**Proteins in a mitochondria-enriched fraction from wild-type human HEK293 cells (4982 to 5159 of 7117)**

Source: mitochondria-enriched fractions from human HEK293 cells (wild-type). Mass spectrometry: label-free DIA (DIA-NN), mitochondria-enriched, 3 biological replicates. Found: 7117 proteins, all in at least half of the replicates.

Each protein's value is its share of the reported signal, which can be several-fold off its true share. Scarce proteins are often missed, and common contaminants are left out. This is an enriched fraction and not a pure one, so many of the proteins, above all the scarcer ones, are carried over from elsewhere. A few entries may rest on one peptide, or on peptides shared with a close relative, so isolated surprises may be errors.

Exportin-T (XPOT): 9.5 ppm, annotated in: nucleus and cytoplasm; F-actin-capping protein subunit alpha-1 (CAPZA1): 9.5 ppm, annotated in: cytoplasm and cytoskeleton; Autophagy-related protein 2 homolog A (ATG2A): 9.5 ppm, annotated in: preautophagosomal structure membrane and lipid droplet; Signal-induced proliferation-associated 1-like protein 3 (SIPA1L3): 9.5 ppm, annotated in: apical cell membrane; E3 ubiquitin-protein ligase UBR5 (UBR5): 9.5 ppm, annotated in: nucleus and cytoplasm; Integrin beta-8 (ITGB8): 9.5 ppm, annotated in: cell membrane; Protein farnesyltransferase/geranylgeranyltransferase type-1 subunit alpha (FNTA): 9.5 ppm; G-protein-signaling modulator 1 (GPSM1): 9.5 ppm, annotated in: cytoplasm and cytosol; Putative transmembrane protein INAFM1 (INAFM1): 9.5 ppm, annotated in: membrane; Ubiquitin carboxyl-terminal hydrolase isozyme L5 (UCHL5): 9.5 ppm, annotated in: cytoplasm and nucleus; Lysine-rich nucleolar protein 1 (KNOP1): 9.5 ppm, annotated in: nucleus and nucleolus; Zinc finger CCHC domain-containing protein 8 (ZCCHC8): 9.5 ppm, annotated in: nucleus and nucleoplasm; Chromodomain-helicase-DNA-binding protein 8 (CHD8): 9.5 ppm, annotated in: nucleus; Glutaminase liver isoform, mitochondrial (GLS2): 9.5 ppm, annotated in: mitochondrion; Protein misato homolog 1 (MSTO1): 9.4 ppm, annotated in: mitochondrion and cytoplasm; Cathepsin O (CTSO): 9.4 ppm, annotated in: lysosome; TBC1 domain family member 9B (TBC1D9B): 9.4 ppm, annotated in: membrane; Protein RIC-3 (RIC3): 9.4 ppm, found in 2 of 3, annotated in: endoplasmic reticulum and Golgi; Armadillo-like helical domain-containing protein 3 (ARMH3): 9.4 ppm, annotated in: Golgi and cytoplasm; Tudor domain-containing protein 7 (TDRD7): 9.4 ppm, annotated in: cytoplasm; Acyl-CoA-binding domain-containing protein 4 (ACBD4): 9.4 ppm; Serum response factor-binding protein 1 (SRFBP1): 9.4 ppm, annotated in: cytoplasm and perinuclear region; Coronin-1A (CORO1A): 9.4 ppm, annotated in: cytoplasm and cytoskeleton.
Protein shortage in chiasmata 1 ortholog (SHOC1): 9.3 ppm, annotated in: chromosome; Guanine nucleotide exchange factor VAV2 (VAV2): 9.3 ppm; Oxysterol-binding protein-related protein 2 (OSBPL2): 9.3 ppm, annotated in: cytoplasm and cytosol; Obscurin-like protein 1 (OBSL1): 9.3 ppm, annotated in: cytoplasm and cytoskeleton; Nucleoside diphosphate kinase 6 (NME6): 9.3 ppm; p21-activated protein kinase-interacting protein 1 (PAK1IP1): 9.3 ppm, annotated in: nucleus and nucleolus; Ribosomal RNA processing protein 36 homolog (RRP36): 9.3 ppm, annotated in: nucleus and nucleolus; KN motif and ankyrin repeat domain-containing protein 1 (KANK1): 9.3 ppm, annotated in: cytoplasm and cell cortex; Protein shisa-2 homolog (SHISA2): 9.3 ppm, annotated in: endoplasmic reticulum; All-trans-retinol dehydrogenase [NAD(+)] ADH1B (ADH1B): 9.3 ppm, annotated in: cytoplasm; Cerebral dopamine neurotrophic factor (CDNF): 9.3 ppm, annotated in: secreted; Transcriptional adapter 2-beta (TADA2B): 9.3 ppm, annotated in: nucleus; Beta-crystallin B2 (CRYBB2): 9.3 ppm; Ras GTPase-activating protein 4 (RASA4): 9.3 ppm, annotated in: cytoplasm and cytosol; COP9 signalosome complex subunit 5 (COPS5): 9.3 ppm, annotated in: cytoplasm and cytosol; Protocadherin beta-3 (PCDHB3): 9.3 ppm, annotated in: cell membrane; Sorting nexin-7 (SNX7): 9.3 ppm, annotated in: early endosome membrane; NK-tumor recognition protein (NKTR): 9.3 ppm, annotated in: cell membrane; Nonsense-mediated mRNA decay factor SMG7 (SMG7): 9.3 ppm, annotated in: cytoplasm and nucleus; Proline-rich protein PRCC (PRCC): 9.3 ppm, annotated in: nucleus; Vacuolar protein sorting-associated protein 4B (VPS4B): 9.3 ppm, annotated in: late endosome membrane; Uncharacterized aarF domain-containing protein kinase 5 (ADCK5): 9.2 ppm, annotated in: membrane; B-cell receptor-associated protein 29 (BCAP29): 9.2 ppm, annotated in: endoplasmic reticulum.
Unconventional myosin-Ie (MYO1E): 9.2 ppm, annotated in: cytoplasm and cytoskeleton; SWI/SNF-related matrix-associated actin-dependent regulator of chromatin subfamily A member 2 (SMARCA2): 9.2 ppm, annotated in: nucleus; Biogenesis of lysosome-related organelles complex 1 subunit 3 (BLOC1S3): 9.2 ppm, annotated in: cytoplasm; Tetratricopeptide repeat protein 21B (TTC21B): 9.2 ppm, annotated in: cytoplasm and cytoskeleton; Zinc finger C3H1 domain-containing protein (ZFC3H1): 9.2 ppm, annotated in: nucleus; Protein phosphatase 1 regulatory subunit 3F (PPP1R3F): 9.2 ppm, annotated in: membrane; Centrosome-associated protein 350 (CEP350): 9.2 ppm, annotated in: cytoplasm and cytoskeleton; Exocyst complex component 6B (EXOC6B): 9.2 ppm; eIF-2-alpha kinase GCN2 (EIF2AK4): 9.2 ppm, annotated in: cytoplasm; Dystrobrevin alpha (DTNA): 9.2 ppm, annotated in: cytoplasm and synapse; Tectonic-like complex member MKS1 (MKS1): 9.2 ppm, annotated in: cytoplasm and cytoskeleton; Stonin-1 (STON1): 9.2 ppm, annotated in: cytoplasm and membrane; Latent-transforming growth factor beta-binding protein 1 (LTBP1): 9.2 ppm, annotated in: secreted and extracellular space; Sestrin-2 (SESN2): 9.2 ppm, annotated in: cytoplasm; UDP-GalNAc:beta-1,3-N-acetylgalactosaminyltransferase 1 (B3GALNT1): 9.2 ppm, annotated in: Golgi; CDKN2AIP N-terminal-like protein (CDKN2AIPNL): 9.2 ppm; Serine-protein kinase ATM (ATM): 9.2 ppm, annotated in: nucleus and cytoplasmic vesicle; Actin nucleation-promoting factor WASL (WASL): 9.2 ppm, annotated in: cytoplasm and cytoskeleton; PCNA-associated factor (PCLAF): 9.2 ppm, annotated in: nucleus and cytoplasm; Lysine-specific demethylase 5A (KDM5A): 9.2 ppm, annotated in: nucleus and nucleolus; Thyroid transcription factor 1-associated protein 26 (CCDC59): 9.2 ppm, annotated in: nucleus; Immunoglobulin-binding protein 1 (IGBP1): 9.2 ppm, annotated in: cytoplasm; Serine/threonine-protein kinase TAO1 (TAOK1): 9.2 ppm, annotated in: cytoplasm.
Hippocampus abundant transcript-like protein 1 (MFSD14B): 9.2 ppm, annotated in: membrane; Vacuolar protein sorting-associated protein 72 homolog (VPS72): 9.1 ppm, found in 2 of 3, annotated in: nucleus; Beta-1,4-N-acetylgalactosaminyltransferase 3 (B4GALNT3): 9.1 ppm, annotated in: Golgi; Centrosomal protein of 164 kDa (CEP164): 9.1 ppm, annotated in: cytoplasm and cytoskeleton; BOS complex subunit NOMO1 (NOMO1): 9.1 ppm, annotated in: endoplasmic reticulum; Caspase activity and apoptosis inhibitor 1 (CAAP1): 9.1 ppm, found in 2 of 3; Gamma-secretase subunit APH-1B (APH1B): 9.1 ppm, annotated in: membrane; DNA-binding protein RFX5 (RFX5): 9.1 ppm, annotated in: nucleus; Fatty acid desaturase 3 (FADS3): 9.1 ppm, annotated in: endoplasmic reticulum; Nuclear envelope pore membrane protein POM 121C (POM121C): 9.1 ppm, annotated in: nucleus and nuclear pore complex; FK506-binding protein 15 (FKBP15): 9.1 ppm, annotated in: cytoplasm and cell projection; Neurabin-1 (PPP1R9A): 9.1 ppm, annotated in: cytoplasm and cytoskeleton; Glypican-4 (GPC4): 9.1 ppm, annotated in: cell membrane and secreted; Deubiquitinase OTUD6B (OTUD6B): 9.1 ppm; Serine protease HTRA3 (HTRA3): 9.1 ppm, annotated in: secreted; Small cell adhesion glycoprotein (SMAGP): 9.1 ppm, annotated in: cell membrane and cytoplasmic vesicle membrane; Receptor-type tyrosine-protein phosphatase U (PTPRU): 9.1 ppm, annotated in: cell junction and cell membrane; SEC14-like protein 1 (SEC14L1): 9.1 ppm, found in 2 of 3, annotated in: cytoplasm and Golgi; Protein argonaute-1 (AGO1): 9.1 ppm, annotated in: cytoplasm and p-body; Kinesin-like protein KIF13B (KIF13B): 9.1 ppm, annotated in: cytoplasm and cytoskeleton; MARVEL domain-containing protein 2 (MARVELD2): 9.1 ppm, annotated in: cell membrane and cell junction; Galactocerebrosidase (GALC): 9.1 ppm, annotated in: lysosome; Centromere protein P (CENPP): 9.1 ppm, annotated in: nucleus and chromosome.
Zinc finger protein 292 (ZNF292): 9 ppm, annotated in: nucleus; Cytoskeleton-associated protein 2 (CKAP2): 9 ppm, annotated in: cytoplasm and cytoskeleton; N-acetyltransferase ESCO2 (ESCO2): 9 ppm, annotated in: nucleus and chromosome; Cytosolic endo-beta-N-acetylglucosaminidase (ENGASE): 9 ppm, annotated in: cytoplasm and cytosol; Inositol monophosphatase 2 (IMPA2): 9 ppm, annotated in: cytoplasm; Transcription factor 12 (TCF12): 9 ppm, annotated in: nucleus; Methylsterol monooxygenase 1 (MSMO1): 9 ppm, annotated in: endoplasmic reticulum; Focal adhesion kinase 1 (PTK2): 9 ppm, annotated in: cell junction and focal adhesion; Tripeptidyl-peptidase 2 (TPP2): 9 ppm, annotated in: cytoplasm and nucleus; Kanadaptin (SLC4A1AP): 9 ppm, annotated in: nucleus and cytoplasm; Out at first protein homolog (OAF): 9 ppm; Interferon-induced protein with tetratricopeptide repeats 5 (IFIT5): 9 ppm, annotated in: cell projection and ruffle membrane; Bifunctional 3'-5' exonuclease/ATP-dependent helicase WRN (WRN): 9 ppm, annotated in: nucleus and nucleolus; SWI/SNF-related matrix-associated actin-dependent regulator of chromatin subfamily E member 1-related (HMG20B): 9 ppm, annotated in: nucleus and chromosome; Arf-GAP domain and FG repeat-containing protein 1 (AGFG1): 9 ppm, annotated in: nucleus and cytoplasmic vesicle; Roundabout homolog 1 (ROBO1): 9 ppm, annotated in: cell membrane and cell projection; Disintegrin and metalloproteinase domain-containing protein 22 (ADAM22): 9 ppm, annotated in: cell membrane and cell projection; E3 ubiquitin-protein ligase TRIM41 (TRIM41): 9 ppm, annotated in: cytoplasm and nucleus; Neurofibromin (NF1): 8.9 ppm, annotated in: nucleus and nucleolus; Nardilysin (NRDC): 8.9 ppm, annotated in: mitochondrion and cell projection; Cullin-5 (CUL5): 8.9 ppm, annotated in: nucleus; PIH1 domain-containing protein 1 (PIH1D1): 8.9 ppm, annotated in: nucleus; Kinetochore protein Spc24 (SPC24): 8.9 ppm, annotated in: nucleus and chromosome.
Ribosomal oxygenase 2 (RIOX2): 8.9 ppm, annotated in: nucleus and nucleolus; Paladin (PALD1): 8.9 ppm, annotated in: cytoplasm and cytosol; BBSome complex member BBS4 (BBS4): 8.9 ppm, annotated in: cytoplasm and cytoskeleton; Protein phosphatase 1B (PPM1B): 8.9 ppm, annotated in: cytoplasm and cytosol; Axin interactor, dorsalization-associated protein (AIDA): 8.9 ppm; DNA-directed RNA polymerase I subunit RPA43 (POLR1F): 8.9 ppm, annotated in: nucleus and nucleolus; Caspase recruitment domain-containing protein 11 (CARD11): 8.9 ppm, annotated in: cytoplasm and membrane raft; DNA polymerase epsilon subunit 4 (POLE4): 8.9 ppm, annotated in: nucleus; Exocyst complex component 6 (EXOC6): 8.9 ppm, annotated in: cytoplasm and perinuclear region; Breakpoint cluster region protein (BCR): 8.9 ppm, annotated in: postsynaptic density and cell projection; Terminal nucleotidyltransferase 4B (TENT4B): 8.9 ppm, annotated in: nucleus and nucleolus; Protocadherin gamma-C3 (PCDHGC3): 8.9 ppm, annotated in: cell membrane; Ferredoxin-2, mitochondrial (FDX2): 8.8 ppm, annotated in: mitochondrion; Histone-lysine N-methyltransferase NSD2 (NSD2): 8.8 ppm, annotated in: nucleus and chromosome; SWI/SNF-related matrix-associated actin-dependent regulator of chromatin subfamily A-like protein 1 (SMARCAL1): 8.8 ppm, annotated in: nucleus; Cell death regulator Aven (AVEN): 8.8 ppm, annotated in: endomembrane system; Retinoschisin (RS1): 8.8 ppm, annotated in: secreted and cell membrane; Enolase-phosphatase E1 (ENOPH1): 8.8 ppm, annotated in: cytoplasm and nucleus; Intermembrane lipid transfer protein VPS13B (VPS13B): 8.8 ppm, annotated in: recycling endosome membrane and cytoplasmic vesicle; Alpha/beta hydrolase domain-containing protein 17C (ABHD17C): 8.8 ppm, annotated in: recycling endosome membrane and cell projection; Carbohydrate sulfotransferase 11 (CHST11): 8.8 ppm, annotated in: Golgi; SAFB-like transcription modulator (SLTM): 8.8 ppm, annotated in: nucleus; COMM domain-containing protein 9 (COMMD9): 8.8 ppm, annotated in: nucleus and cytoplasmic vesicle.
Histone-lysine N-methyltransferase 2B (KMT2B): 8.8 ppm, annotated in: nucleus; Nucleolar protein 8 (NOL8): 8.8 ppm, annotated in: nucleus and nucleolus; BRO1 domain-containing protein BROX (BROX): 8.8 ppm, annotated in: nucleus; RANBP2-like and GRIP domain-containing protein 5/6 (RGPD5): 8.8 ppm, annotated in: cytoplasm; Adhesion G-protein coupled receptor G2 (ADGRG2): 8.8 ppm, annotated in: apical cell membrane; Dystonin (DST): 8.8 ppm, annotated in: cytoplasm and cytoskeleton; Nucleoside diphosphate-linked moiety X motif 6 (NUDT6): 8.8 ppm, annotated in: cytoplasm and nucleus; Sp110 nuclear body protein (SP110): 8.7 ppm, annotated in: nucleus; Calcium/calmodulin-dependent protein kinase type 1 (CAMK1): 8.7 ppm, annotated in: cytoplasm and nucleus; Oxidized purine nucleoside triphosphate hydrolase (NUDT1): 8.7 ppm, annotated in: cytoplasm and cytosol; Helicase SRCAP (SRCAP): 8.7 ppm, annotated in: nucleus; Ephrin type-B receptor 3 (EPHB3): 8.7 ppm, annotated in: cell membrane and cell projection; Small kinetochore-associated protein (KNSTRN): 8.7 ppm, annotated in: nucleus and chromosome; Histone-lysine N-methyltransferase 2D (KMT2D): 8.7 ppm, annotated in: nucleus; Peroxisome assembly protein 26 (PEX26): 8.7 ppm, annotated in: peroxisome; Dolichyldiphosphatase 1 (DOLPP1): 8.7 ppm, annotated in: endoplasmic reticulum; Cathepsin L2 (CTSV): 8.7 ppm, annotated in: lysosome; Spindle and centriole-associated protein 1 (SPICE1): 8.7 ppm, annotated in: cytoplasm and cytoskeleton; Glycogen phosphorylase, liver form (PYGL): 8.7 ppm, annotated in: cytoplasm and cytosol; Oxidoreductase-like domain-containing protein 1 (OXLD1): 8.7 ppm; DNA-directed RNA polymerase II subunit RPB7 (POLR2G): 8.7 ppm, annotated in: nucleus; Roquin-2 (RC3H2): 8.7 ppm, annotated in: cytoplasm and p-body; Armadillo repeat-containing X-linked protein 2 (ARMCX2): 8.7 ppm, annotated in: mitochondrion.
Astrocytic phosphoprotein PEA-15 (PEA15): 8.7 ppm, annotated in: cytoplasm; Glucocorticoid modulatory element-binding protein 2 (GMEB2): 8.7 ppm, annotated in: nucleus and cytoplasm; Guanine nucleotide-binding protein G(o) subunit alpha (GNAO1): 8.7 ppm, found in 2 of 3, annotated in: cell membrane and membrane; Gamma-enolase (ENO2): 8.7 ppm, annotated in: cytoplasm and cell membrane; Nuclear exosome regulator NRDE2 (NRDE2): 8.7 ppm, annotated in: nucleus and nucleolus; F-box only protein 17 (FBXO17): 8.7 ppm; Gamma-taxilin (TXLNG): 8.7 ppm, annotated in: nucleus and cytoplasm; Zinc finger CCCH domain-containing protein 8 (ZC3H8): 8.7 ppm, annotated in: nucleus; Dual specificity mitogen-activated protein kinase kinase 1 (MAP2K1): 8.7 ppm, annotated in: cytoplasm and cytoskeleton; Glycogen synthase kinase-3 alpha (GSK3A): 8.7 ppm; Protein Hook homolog 1 (HOOK1): 8.6 ppm, annotated in: cytoplasm and cytoskeleton; Copper transport protein ATOX1 (ATOX1): 8.6 ppm; AMP deaminase 2 (AMPD2): 8.6 ppm; G patch domain-containing protein 4 (GPATCH4): 8.6 ppm; Protein mono-ADP-ribosyltransferase PARP9 (PARP9): 8.6 ppm, annotated in: cytoplasm and cytosol; Huntingtin (HTT): 8.6 ppm, annotated in: cytoplasm and nucleus; Condensin-2 complex subunit G2 (NCAPG2): 8.6 ppm, annotated in: nucleus.